**Slc49a3 Solute carrier family 49 member A3 in Mus musculus [Q8CE47]**

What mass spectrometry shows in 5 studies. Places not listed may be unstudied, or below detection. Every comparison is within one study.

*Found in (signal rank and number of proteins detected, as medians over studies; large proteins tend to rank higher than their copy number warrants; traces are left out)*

  liver-recruited macrophages; rank 3000 of 4600 (1 study)
  peritoneal macrophages; rank 3900 of 6800 (1 study)
  spinal cord macrophages; rank 5600 of 8400 (1 study)

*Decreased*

  membrane fraction of bone marrow cells from INR leukemic mice cultured ex vivo | methyl beta-cyclodextrin (24 h) vs vehicle | 1.7x (n=3)
  EpCAM+ colonic epithelial cells sorted from distal colon of C57BL/6 mice | wild-type C. rodentium-attached cells (6 dpi) vs uninfected | 1.4x (n=3)